SIK1 (Serine/threonine-protein kinase 1) in Arabidopsis thaliana

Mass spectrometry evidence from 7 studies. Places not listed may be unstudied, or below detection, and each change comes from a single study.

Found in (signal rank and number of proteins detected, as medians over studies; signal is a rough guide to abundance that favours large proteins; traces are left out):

seedling [#3200 of 5000 (3 studies, 2100 to 3500)]
whole plant [#5000 of 8400 (2 studies, 3900 to 6100)]

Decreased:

72 h white light vs 0 h (etiolated) — whole seedlings of Arabidopsis thaliana Col-0 grown 3 days in the dark — 2.7-fold (n=3)
96 h white light vs 0 h (etiolated) — whole seedlings of Arabidopsis thaliana Col-0 grown 3 days in the dark — 2.6-fold (n=3)

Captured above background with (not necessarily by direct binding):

YFP-RH3 pull-down vs untransformed control, Pst DC3000 hrcC- inoculated — anti-GFP pull-downs from leaves of adult Arabidopsis thaliana plants inoculated with Pseudomonas syringae pv. tomato DC3000 hrcC- — quantified only in RH3 hrcC- (n=3)
YFP-RH3 pull-down vs untransformed control, Pst DC3000 (HopZ1a) inoculated — anti-GFP pull-downs from leaves of adult Arabidopsis thaliana plants inoculated with Pseudomonas syringae pv. tomato DC3000 (HopZ1a) — quantified only in RH3 HopZ1a (n=3)

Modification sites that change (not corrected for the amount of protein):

S147 phosphorylation (O24527): phosphate vs phosphite — Arabidopsis thaliana suspension cell cultures — 6.7-fold higher (n=3)